**Equus caballus F11R – Junctional adhesion molecule A**

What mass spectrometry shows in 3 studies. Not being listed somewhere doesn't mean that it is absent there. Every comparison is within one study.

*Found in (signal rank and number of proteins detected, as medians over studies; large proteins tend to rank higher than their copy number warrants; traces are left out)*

- common digital extensor tendon	#630 of 3800 (1 study)
- superficial digital flexor tendon	#950 of 4600 (1 study)
- deep digital flexor tendon	#1300 of 3900 (1 study)
- myofibroblasts	#1300 of 3200 (1 study)
- left atrium	#2600 of 4500 (1 study)
- right atrium	#2800 of 4800 (1 study)
- left ventricle	#2700 of 4500 (1 study)
- right ventricle	#2900 of 4600 (1 study)

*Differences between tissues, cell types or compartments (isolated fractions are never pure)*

- Equus caballus | deep digital flexor tendon vs common digital extensor tendon | 2.2× lower (n=19)
- Equus caballus | superficial digital flexor tendon vs common digital extensor tendon | 1.6× lower (n=19)